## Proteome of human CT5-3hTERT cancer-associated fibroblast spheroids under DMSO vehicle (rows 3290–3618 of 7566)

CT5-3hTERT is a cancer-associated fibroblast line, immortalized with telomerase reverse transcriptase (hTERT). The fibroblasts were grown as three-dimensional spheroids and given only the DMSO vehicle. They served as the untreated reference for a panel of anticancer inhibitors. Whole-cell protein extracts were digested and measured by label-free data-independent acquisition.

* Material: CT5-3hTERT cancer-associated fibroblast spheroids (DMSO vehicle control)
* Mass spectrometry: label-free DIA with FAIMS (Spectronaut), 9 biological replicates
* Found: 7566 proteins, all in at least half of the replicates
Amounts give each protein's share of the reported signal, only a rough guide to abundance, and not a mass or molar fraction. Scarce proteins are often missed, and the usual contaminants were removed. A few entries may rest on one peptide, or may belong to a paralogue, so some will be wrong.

* PPIP5K2 (Inositol hexakisphosphate and diphosphoinositol-pentakisphosphate kinase 2): 22 ppm
* ORMDL3 (ORM1-like protein 3): 22 ppm
* MRPL28 (Large ribosomal subunit protein bL28m): 22 ppm
* DNAJC7 (DnaJ homolog subfamily C member 7): 22 ppm
* MLYCD (Malonyl-CoA decarboxylase, mitochondrial): 22 ppm
* PPP1R2 (Protein phosphatase inhibitor 2): 22 ppm
* PRUNE2 (Protein prune homolog 2): 22 ppm
* SELENOS (Selenoprotein S): 21 ppm
* MRPL46 (Large ribosomal subunit protein mL46): 21 ppm
* NOL10 (Nucleolar protein 10): 21 ppm
* NKX2-6/NKX2-2/NKX2-3 (Homeobox protein Nkx-2.6): 21 ppm
* RPRD1A (Regulation of nuclear pre-mRNA domain-containing protein 1A): 21 ppm
* AKT2 (RAC-beta serine/threonine-protein kinase): 21 ppm
* PCYT2 (Ethanolamine-phosphate cytidylyltransferase): 21 ppm
* PI4KA (Phosphatidylinositol 4-kinase alpha): 21 ppm
* PGP (Glycerol-3-phosphate phosphatase): 21 ppm
* PPP2R5A (Serine/threonine-protein phosphatase 2A 56 kDa regulatory subunit alpha isoform): 21 ppm
* INTS1 (Integrator complex subunit 1): 21 ppm
* ABRAXAS2 (BRISC complex subunit Abraxas 2): 21 ppm
* TMBIM6 (Bax inhibitor 1): 21 ppm
* MED1 (Mediator of RNA polymerase II transcription subunit 1): 21 ppm
* CLCN3 (H(+)/Cl(-) exchange transporter 3): 21 ppm
* ENSEMBL:ENSBTAP00000018574 (taurus) 55 kDa protein): 21 ppm
* B3GLCT (Beta-1,3-glucosyltransferase): 21 ppm
* ASMTL (Probable bifunctional dTTP/UTP pyrophosphatase/methyltransferase protein): 21 ppm
* LLGL1 (Lethal(2) giant larvae protein homolog 1): 21 ppm
* CA5B (Carbonic anhydrase 5B, mitochondrial): 21 ppm
* MOSPD2 (Motile sperm domain-containing protein 2): 21 ppm
* MAFF (Transcription factor MafF): 21 ppm
* VPS26C (Vacuolar protein sorting-associated protein 26C): 21 ppm
* TRAPPC12 (Trafficking protein particle complex subunit 12): 21 ppm
* HTATSF1 (17S U2 SnRNP complex component HTATSF1): 21 ppm
* NOC4L (Nucleolar complex protein 4 homolog): 21 ppm
* MMUT (Methylmalonyl-CoA mutase, mitochondrial): 21 ppm
* SLC11A2 (Natural resistance-associated macrophage protein 2): 21 ppm
* TMEM201 (Transmembrane protein 201): 21 ppm
* CRELD1 (Protein disulfide isomerase CRELD1): 21 ppm
* LZTFL1 (Leucine zipper transcription factor-like protein 1): 21 ppm
* NDC1 (Nucleoporin NDC1): 21 ppm
* ERG28 (Ergosterol biosynthetic protein 28 homolog): 21 ppm
* MBD2 (Methyl-CpG-binding domain protein 2): 21 ppm
* B2M (Beta-2-microglobulin): 21 ppm
* FHL3 (Four and a half LIM domains protein 3): 21 ppm
* COG5 (Conserved oligomeric Golgi complex subunit 5): 21 ppm
* GPX4 (Phospholipid hydroperoxide glutathione peroxidase GPX4): 21 ppm
* ATP9A (Probable phospholipid-transporting ATPase IIA): 21 ppm
* VPS26B (Vacuolar protein sorting-associated protein 26B): 21 ppm
* DHX16 (Pre-mRNA-splicing factor ATP-dependent RNA helicase DHX16): 21 ppm
* AKAP9 (A-kinase anchor protein 9): 21 ppm
* COMMD1 (COMM domain-containing protein 1): 21 ppm
* CEBPD (CCAAT/enhancer-binding protein delta): 21 ppm
* GSTT1 (Glutathione S-transferase theta-1): 21 ppm
* JAM3 (Junctional adhesion molecule C): 21 ppm
* PRPSAP1 (Phosphoribosyl pyrophosphate synthase-associated protein 1): 21 ppm
* ALG1 (Chitobiosyldiphosphodolichol beta-mannosyltransferase): 21 ppm
* NOP53 (Ribosome biogenesis protein NOP53): 21 ppm
* TRUB1 (Pseudouridylate synthase TRUB1): 21 ppm
* PDE6D (Retinal rod rhodopsin-sensitive cGMP 3',5'-cyclic phosphodiesterase subunit delta): 21 ppm
* BCAP29 (B-cell receptor-associated protein 29): 21 ppm
* STRIP1 (Striatin-interacting protein 1): 21 ppm
* TRIM32 (E3 ubiquitin-protein ligase TRIM32): 21 ppm
* GNG12 (Guanine nucleotide-binding protein G(I)/G(S)/G(O) subunit gamma-12): 21 ppm
* EXOSC8 (Exosome complex component RRP43): 21 ppm
* MTPAP (Poly(A) RNA polymerase, mitochondrial): 21 ppm
* PPAT (Amidophosphoribosyltransferase): 21 ppm
* PLGRKT (Plasminogen receptor (KT)): 21 ppm
* GNE (Bifunctional UDP-N-acetylglucosamine 2-epimerase/N-acetylmannosamine kinase): 21 ppm
* NDUFB7 (NADH dehydrogenase [ubiquinone] 1 beta subcomplex subunit 7): 21 ppm
* RASA2 (Ras GTPase-activating protein 2): 21 ppm
* P3H3 (Prolyl 3-hydroxylase 3): 21 ppm
* BLMH (Bleomycin hydrolase): 21 ppm
* RBM5 (RNA-binding protein 5): 21 ppm
* RARS2 (Probable arginine--tRNA ligase, mitochondrial): 21 ppm
* DHRS7B (Dehydrogenase/reductase SDR family member 7B): 21 ppm
* TASOR (Protein TASOR): 21 ppm
* MMAB (Corrinoid adenosyltransferase MMAB): 20 ppm
* ACYP1 (Acylphosphatase-1): 20 ppm
* MICOS10 (MICOS complex subunit MIC10): 20 ppm
* TSC22D4 (TSC22 domain family protein 4): 20 ppm
* UBE2V2 (Ubiquitin-conjugating enzyme E2 variant 2): 20 ppm
* TERF2IP (Telomeric repeat-binding factor 2-interacting protein 1): 20 ppm
* HCCS (Holocytochrome c-type synthase): 20 ppm
* SUOX (Sulfite oxidase, mitochondrial): 20 ppm
* GNB4 (Guanine nucleotide-binding protein subunit beta-4): 20 ppm
* CDC42EP1 (Cdc42 effector protein 1): 20 ppm
* FAT1 (Protocadherin Fat 1): 20 ppm
* DUSP23 (Dual specificity protein phosphatase 23): 20 ppm
* SETD7 (Histone-lysine N-methyltransferase SETD7): 20 ppm
* PIK3C3 (Phosphatidylinositol 3-kinase catalytic subunit type 3): 20 ppm
* PATL1 (Protein PAT1 homolog 1): 20 ppm
* CTIF (CBP80/20-dependent translation initiation factor): 20 ppm
* SBF1 (Myotubularin-related protein 5): 20 ppm
* BPHL (Serine hydrolase BPHL): 20 ppm
* CRELD2 (Protein disulfide isomerase CRELD2): 20 ppm
* SLC25A32 (Solute carrier family 25 member 32): 20 ppm
* CDS2 (Phosphatidate cytidylyltransferase 2): 20 ppm
* SMURF2 (E3 ubiquitin-protein ligase SMURF2): 20 ppm
* AHCYL1 (S-adenosylhomocysteine hydrolase-like protein 1): 20 ppm
* GATAD2B (Transcriptional repressor p66-beta): 20 ppm
* IFI35 (Interferon-induced 35 kDa protein): 20 ppm
* CSTF2 (Cleavage stimulation factor subunit 2): 20 ppm
* SLC27A6 (Long-chain fatty acid transport protein 6): 20 ppm
* ISOC2 (Isochorismatase domain-containing protein 2): 20 ppm
* DDX56 (Probable ATP-dependent RNA helicase DDX56): 20 ppm
* LRRC57 (Leucine-rich repeat-containing protein 57): 20 ppm
* VCAM1 (Vascular cell adhesion protein 1): 20 ppm
* LGMN (Legumain): 20 ppm
* LRRFIP2 (Leucine-rich repeat flightless-interacting protein 2): 20 ppm
* RBMS1 (RNA-binding motif, single-stranded-interacting protein 1): 20 ppm
* CHL1 (Neural cell adhesion molecule L1-like protein): 20 ppm
* CHMP2B (Charged multivesicular body protein 2b): 20 ppm
* UFSP2 (Ufm1-specific protease 2): 20 ppm
* SLC27A4 (Long-chain fatty acid transport protein 4): 20 ppm
* PCDHB5 (Protocadherin beta-5): 20 ppm
* NRAS (GTPase NRas): 20 ppm
* ATP7A (Copper-transporting ATPase 1): 20 ppm
* STXBP5 (Syntaxin-binding protein 5): 20 ppm
* TFPI (Tissue factor pathway inhibitor): 20 ppm
* LYAR (Cell growth-regulating nucleolar protein): 20 ppm
* BCL2L1 (Bcl-2-like protein 1): 20 ppm
* PPHLN1 (Periphilin-1): 20 ppm
* LGALS8 (Galectin-8): 20 ppm
* EI24 (Etoposide-induced protein 2.4 homolog): 20 ppm
* SLC49A4 (Solute carrier family 49 member 4): 20 ppm
* NADSYN1 (Glutamine-dependent NAD(+) synthetase): 20 ppm
* SRGAP2 (SLIT-ROBO Rho GTPase-activating protein 2): 20 ppm
* NAPG (Gamma-soluble NSF attachment protein): 20 ppm
* L3HYPDH (Trans-3-hydroxy-L-proline dehydratase): 20 ppm
* WNK1 (Serine/threonine-protein kinase WNK1): 20 ppm
* IFIT3 (Interferon-induced protein with tetratricopeptide repeats 3): 20 ppm
* SSH3 (Protein phosphatase Slingshot homolog 3): 20 ppm
* MYO9A (Unconventional myosin-IXa): 20 ppm
* TUBB3 (Tubulin beta-3 chain): 20 ppm
* THOC3 (THO complex subunit 3): 20 ppm
* BRAF (Serine/threonine-protein kinase B-raf): 20 ppm
* NUFIP2 (FMR1-interacting protein NUFIP2): 20 ppm
* KIF13B (Kinesin-like protein KIF13B): 20 ppm
* UTP25 (U3 small nucleolar RNA-associated protein 25 homolog): 20 ppm
* METTL3 (N(6)-adenosine-methyltransferase catalytic subunit METTL3): 20 ppm
* LMBR1 (Limb region 1 protein homolog): 20 ppm
* GGCX (Vitamin K-dependent gamma-carboxylase): 20 ppm
* RPL37 (Large ribosomal subunit protein eL37): 20 ppm
* RBM24/RBM38 (RNA-binding protein 24): 20 ppm
* BNIP1 (Vesicle transport protein SEC20): 20 ppm
* RFC2 (Replication factor C subunit 2): 20 ppm
* PITPNM1 (Membrane-associated phosphatidylinositol transfer protein 1): 20 ppm
* SYNGR3 (Synaptogyrin-3): 20 ppm
* ARIH2 (E3 ubiquitin-protein ligase ARIH2): 20 ppm
* ATP11C (Phospholipid-transporting ATPase IG): 20 ppm
* RNF40 (E3 ubiquitin-protein ligase BRE1B): 20 ppm
* CHMP7 (Charged multivesicular body protein 7): 20 ppm
* MRPL35 (Large ribosomal subunit protein bL35m): 20 ppm
* EXTL2 (Exostosin-like 2): 20 ppm
* MT-ND4 (NADH-ubiquinone oxidoreductase chain 4): 19 ppm
* RPS6KA5 (Ribosomal protein S6 kinase alpha-5): 19 ppm
* HINT3 (Adenosine 5'-monophosphoramidase HINT3): 19 ppm
* SPART (Spartin): 19 ppm
* MICALL2 (MICAL-like protein 2): 19 ppm
* LTBP4 (Latent-transforming growth factor beta-binding protein 4): 19 ppm
* CD46 (Membrane cofactor protein): 19 ppm
* MRPL48 (Large ribosomal subunit protein mL48): 19 ppm
* CCDC17 (Coiled-coil domain-containing protein 17): 19 ppm
* RTN2 (Reticulon-2): 19 ppm
* MRPS21 (Small ribosomal subunit protein bS21m): 19 ppm
* PAWR (PRKC apoptosis WT1 regulator protein): 19 ppm
* MORF4L1 (Mortality factor 4-like protein 1): 19 ppm
* ZC2HC1A (Zinc finger C2HC domain-containing protein 1A): 19 ppm
* ALDH5A1 (Succinate-semialdehyde dehydrogenase, mitochondrial): 19 ppm
* POLR1G (DNA-directed RNA polymerase I subunit RPA34): 19 ppm
* PPP1R14B (Protein phosphatase 1 regulatory subunit 14B): 19 ppm
* MSRB2 (Methionine-R-sulfoxide reductase B2, mitochondrial): 19 ppm
* ARL6IP6 (ADP-ribosylation factor-like protein 6-interacting protein 6): 19 ppm
* METTL13 (eEF1A lysine and N-terminal methyltransferase): 19 ppm
* CA13 (Carbonic anhydrase 13): 19 ppm
* CFDP1 (Craniofacial development protein 1): 19 ppm
* PHF1 (PHD finger protein 1): 19 ppm
* NFKBIB (NF-kappa-B inhibitor beta): 19 ppm
* SLC9A1 (Sodium/hydrogen exchanger 1): 19 ppm
* PIGS (GPI-anchor transamidase component PIGS): 19 ppm
* DDX41 (Probable ATP-dependent RNA helicase DDX41): 19 ppm
* CC2D1B (Coiled-coil and C2 domain-containing protein 1B): 19 ppm
* PRKCA (Protein kinase C alpha type): 19 ppm
* CASTOR2 (Cytosolic arginine sensor for mTORC1 subunit 2): 19 ppm
* ATP5IF1 (ATPase inhibitor, mitochondrial): 19 ppm
* STK38 (Serine/threonine-protein kinase 38): 19 ppm
* ENOPH1 (Enolase-phosphatase E1): 19 ppm
* DDX10 (Probable ATP-dependent RNA helicase DDX10): 19 ppm
* SETD3 (Actin-histidine N-methyltransferase): 19 ppm
* TTC4 (Tetratricopeptide repeat protein 4): 19 ppm
* NT5DC1 (5'-nucleotidase domain-containing protein 1): 19 ppm
* FASTKD5 (FAST kinase domain-containing protein 5, mitochondrial): 19 ppm
* LYN (Tyrosine-protein kinase Lyn): 19 ppm
* ANP32E (Acidic leucine-rich nuclear phosphoprotein 32 family member E): 19 ppm
* ARHGEF6 (Rho guanine nucleotide exchange factor 6): 19 ppm
* CRIPT (Cysteine-rich PDZ-binding protein): 19 ppm
* IMPA2 (Inositol monophosphatase 2): 19 ppm
* ARHGAP12 (Rho GTPase-activating protein 12): 19 ppm
* TIMM21 (Mitochondrial import inner membrane translocase subunit Tim21): 19 ppm
* NDUFAF7 (Protein arginine methyltransferase NDUFAF7, mitochondrial): 19 ppm
* GTF3C2 (General transcription factor 3C polypeptide 2): 19 ppm
* MCRIP1 (Mapk-regulated corepressor-interacting protein 1): 19 ppm
* NUDCD3 (NudC domain-containing protein 3): 19 ppm
* TFCP2 (Alpha-globin transcription factor CP2): 19 ppm
* CNOT2 (CCR4-NOT transcription complex subunit 2): 19 ppm
* MRPS18C (Small ribosomal subunit protein bS18m): 19 ppm
* BTG1 (Protein BTG1): 19 ppm
* ORMDL2 (ORM1-like protein 2): 19 ppm
* TUBGCP3 (Gamma-tubulin complex component 3): 19 ppm
* ZNF22 (Zinc finger protein 22): 19 ppm
* MTFMT (Methionyl-tRNA formyltransferase, mitochondrial): 19 ppm
* HACE1 (E3 ubiquitin-protein ligase HACE1): 19 ppm
* CYBC1 (Cytochrome b-245 chaperone 1): 19 ppm
* USP8 (Ubiquitin carboxyl-terminal hydrolase 8): 19 ppm
* GTPBP6 (Putative GTP-binding protein 6): 19 ppm
* PHAX (Phosphorylated adapter RNA export protein): 19 ppm
* BDKRB2 (B2 bradykinin receptor): 19 ppm
* ENY2 (Transcription and mRNA export factor ENY2): 19 ppm
* LDLR (Low-density lipoprotein receptor): 19 ppm
* PPP1R21 (Protein phosphatase 1 regulatory subunit 21): 19 ppm
* GSPT2 (Eukaryotic peptide chain release factor GTP-binding subunit ERF3B): 19 ppm
* SAP130 (Histone deacetylase complex subunit SAP130): 19 ppm
* ANKRD17 (Ankyrin repeat domain-containing protein 17): 19 ppm
* CYB5B (Cytochrome b5 type B): 19 ppm
* WDR59 (GATOR2 complex protein WDR59): 19 ppm
* INTS13 (Integrator complex subunit 13): 19 ppm
* PIP4P1 (Type 1 phosphatidylinositol 4,5-bisphosphate 4-phosphatase): 19 ppm
* ZMIZ1 (Zinc finger MIZ domain-containing protein 1): 19 ppm
* SLC23A2 (Solute carrier family 23 member 2): 19 ppm
* MRPS11 (Small ribosomal subunit protein uS11m): 19 ppm
* SWAP70 (Switch-associated protein 70): 19 ppm
* NUDT9 (ADP-ribose pyrophosphatase, mitochondrial): 19 ppm
* CDK2AP1/CDK2AP2 (Cyclin-dependent kinase 2-associated protein 1): 19 ppm
* CYTH1 (Cytohesin-1): 19 ppm
* CDK4 (Cyclin-dependent kinase 4): 19 ppm
* PAMR1 (Inactive serine protease PAMR1): 19 ppm
* ZC3HC1 (Zinc finger C3HC-type protein 1): 19 ppm
* CD2BP2 (CD2 antigen cytoplasmic tail-binding protein 2): 19 ppm
* ITPRID2 (Protein ITPRID2): 19 ppm
* RBM26 (RNA-binding protein 26): 19 ppm
* PLD1 (Phospholipase D1): 19 ppm
* GOLPH3 (Golgi phosphoprotein 3): 19 ppm
* SMAP (Small acidic protein): 19 ppm
* RANBP9 (Ran-binding protein 9): 19 ppm
* FADS1 (Acyl-CoA (8-3)-desaturase): 19 ppm
* SMARCB1 (SWI/SNF-related matrix-associated actin-dependent regulator of chromatin subfamily B member 1): 19 ppm
* DDX52 (Probable ATP-dependent RNA helicase DDX52): 19 ppm
* WARS2 (Tryptophan--tRNA ligase, mitochondrial): 19 ppm
* ELP2 (Elongator complex protein 2): 19 ppm
* PPWD1 (Peptidylprolyl isomerase domain and WD repeat-containing protein 1): 19 ppm
* SH3KBP1 (SH3 domain-containing kinase-binding protein 1): 19 ppm
* COMTD1 (Catechol O-methyltransferase domain-containing protein 1): 18 ppm
* CMTR1 (Cap-specific mRNA (nucleoside-2'-O-)-methyltransferase 1): 18 ppm
* ECE1 (Endothelin-converting enzyme 1): 18 ppm
* PHYH (Phytanoyl-CoA dioxygenase, peroxisomal): 18 ppm
* ARMC1 (Armadillo repeat-containing protein 1): 18 ppm
* MCM7 (DNA replication licensing factor MCM7): 18 ppm
* GALNT7 (N-acetylgalactosaminyltransferase 7): 18 ppm
* TXNRD2 (Thioredoxin reductase 2, mitochondrial): 18 ppm
* BIN1 (Myc box-dependent-interacting protein 1): 18 ppm
* S1PR3 (Sphingosine 1-phosphate receptor 3): 18 ppm
* SHFL (Shiftless antiviral inhibitor of ribosomal frameshifting protein): 18 ppm
* DPAGT1 (UDP-N-acetylglucosamine--dolichyl-phosphate N-acetylglucosaminephosphotransferase): 18 ppm
* PIGK (GPI-anchor transamidase): 18 ppm
* DERL3/DERL2 (Derlin-3): 18 ppm
* TAOK1 (Serine/threonine-protein kinase TAO1): 18 ppm
* CDYL (Chromodomain Y-like protein): 18 ppm
* POLR1E (DNA-directed RNA polymerase I subunit RPA49): 18 ppm
* AKAP12 (A-kinase anchor protein 12): 18 ppm
* RHBDD2 (Rhomboid domain-containing protein 2): 18 ppm
* MCM3AP (Germinal-center associated nuclear protein): 18 ppm
* TRMT112 (Multifunctional methyltransferase subunit TRM112-like protein): 18 ppm
* IPO8 (Importin-8): 18 ppm
* HSPBP1 (Hsp70-binding protein 1): 18 ppm
* TUBGCP2 (Gamma-tubulin complex component 2): 18 ppm
* VMA12 (Vacuolar ATPase assembly protein VMA12): 18 ppm
* OGA (Protein O-GlcNAcase): 18 ppm
* TOR1A (Torsin-1A): 18 ppm
* TRIM56 (E3 ubiquitin-protein ligase TRIM56): 18 ppm
* RPAP3 (RNA polymerase II-associated protein 3): 18 ppm
* TPCN1 (Two pore channel protein 1): 18 ppm
* NDUFA11 (NADH dehydrogenase [ubiquinone] 1 alpha subcomplex subunit 11): 18 ppm
* SLIT1 (Slit homolog 1 protein): 18 ppm
* FBXL8 (F-box/LRR-repeat protein 8): 18 ppm
* BAD (Bcl2-associated agonist of cell death): 18 ppm
* NT5DC3 (5'-nucleotidase domain-containing protein 3): 18 ppm
* AQR (RNA helicase aquarius): 18 ppm
* BTN3A3 (Butyrophilin subfamily 3 member A3): 18 ppm
* EMC4 (ER membrane protein complex subunit 4): 18 ppm
* GPR108 (Protein GPR108): 18 ppm
* STX16 (Syntaxin-16): 18 ppm
* EXOSC2 (Exosome complex component RRP4): 18 ppm
* FDX1 (Adrenodoxin, mitochondrial): 18 ppm
* LIG4 (DNA ligase 4): 18 ppm
* CGGBP1 (CGG triplet repeat-binding protein 1): 18 ppm
* SRSF4 (Serine/arginine-rich splicing factor 4): 18 ppm
* GNAQ (Guanine nucleotide-binding protein G(q) subunit alpha): 18 ppm
* LAIR2 (Leukocyte-associated immunoglobulin-like receptor 2): 18 ppm
* ITGA11 (Integrin alpha-11): 18 ppm
* FABP5 (Fatty acid-binding protein 5): 18 ppm
* CCDC51 (Mitochondrial potassium channel): 18 ppm
* CANT1 (Soluble calcium-activated nucleotidase 1): 18 ppm
* TNFAIP8 (Tumor necrosis factor alpha-induced protein 8): 18 ppm
* AKT1S1 (Proline-rich AKT1 substrate 1): 18 ppm
* GDAP2 (Ganglioside-induced differentiation-associated protein 2): 18 ppm
* RPTOR (Regulatory-associated protein of mTOR): 18 ppm
* GATAD2A (Transcriptional repressor p66-alpha): 18 ppm
* NTMT1 (N-terminal Xaa-Pro-Lys N-methyltransferase 1): 18 ppm
* MAPKAP1 (Target of rapamycin complex 2 subunit MAPKAP1): 18 ppm
* COL16A1 (Collagen alpha-1(XVI) chain): 18 ppm
* GOLPH3L (Golgi phosphoprotein 3-like): 18 ppm
* TGFBR1 (TGF-beta receptor type-1): 18 ppm
* HMG20A (High mobility group protein 20A): 18 ppm
* AUH (Methylglutaconyl-CoA hydratase, mitochondrial): 18 ppm
* TRADD (Tumor necrosis factor receptor type 1-associated DEATH domain protein): 18 ppm
* RCN2 (Reticulocalbin-2): 18 ppm
* RRP8 (Ribosomal RNA-processing protein 8): 18 ppm
* BABAM2 (BRISC and BRCA1-A complex member 2): 18 ppm
* CSTF2T (Cleavage stimulation factor subunit 2 tau variant): 18 ppm
* GPR107 (Protein GPR107): 18 ppm
* QRICH1 (Transcriptional regulator QRICH1): 18 ppm
* TJAP1 (Tight junction-associated protein 1): 18 ppm
* IWS1 (Protein IWS1 homolog): 18 ppm
* EDNRB (Endothelin receptor type B): 18 ppm
* UNC119 (Protein unc-119 homolog A): 18 ppm
* COLEC10 (Collectin-10): 18 ppm
* SHOC2 (Leucine-rich repeat protein SHOC-2): 18 ppm
* VPS25 (Vacuolar protein-sorting-associated protein 25): 18 ppm
* SV2A (Synaptic vesicle glycoprotein 2A): 18 ppm
* NELFB (Negative elongation factor B): 18 ppm